# Small molecules identified in feces of zoo-housed white-handed gibbons (Hylobates lar)

Fresh feces from white-handed gibbons at a zoological center were suspended in anaerobic buffered saline with glycerol and analysed by untargeted LC–MS/MS. Metabolites were named by library matching of fragment spectra, so the list is short and leaves out most of the fecal metabolome. Gibbons are largely fruit- and leaf-eating apes.

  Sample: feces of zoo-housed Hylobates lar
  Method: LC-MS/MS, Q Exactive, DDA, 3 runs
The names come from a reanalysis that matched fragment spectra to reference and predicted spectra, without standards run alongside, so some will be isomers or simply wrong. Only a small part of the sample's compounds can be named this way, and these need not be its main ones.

  Enterolactone [found in 3 of 3 runs]
  FMN [found in 3 of 3 runs]
  Glutamic acid [found in 3 of 3 runs]
  Glycocholic acid [found in 3 of 3 runs]
  Loliolide [found in 3 of 3 runs]
  12-Ketolithocholic acid [found in 2 of 3 runs]
  Arginine [found in 2 of 3 runs]
  Citrulline [found in 2 of 3 runs]
  Jasmonic acid [found in 2 of 3 runs]
  N-Acetylglutamic acid [found in 2 of 3 runs]
  Pantothenic acid [found in 2 of 3 runs]
  Phenylacetylglutamic acid [found in 2 of 3 runs]
  Tyrosine [found in 2 of 3 runs]

Plant-derived compounds such as enterolactone (a lignan converted by gut bacteria), loliolide and jasmonic acid appear alongside the conjugated bile acid glycocholic acid and amino acid derivatives like citrulline and N-acetylglutamic acid.